## snrp-3 (U1 small nuclear ribonucleoprotein C), Caenorhabditis elegans

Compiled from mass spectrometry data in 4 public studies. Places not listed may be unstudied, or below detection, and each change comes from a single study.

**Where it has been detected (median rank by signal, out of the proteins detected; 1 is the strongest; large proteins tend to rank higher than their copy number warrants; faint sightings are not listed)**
young adult [rank 1400 of 5400 (1 study)]
whole body [rank 2100 of 5100 (3 studies, 1300 to 3500)]

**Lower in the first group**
whole adult C. elegans worms; day 15 vs day 1 of adulthood, wild type: quantified only in WT day 1 (n=4)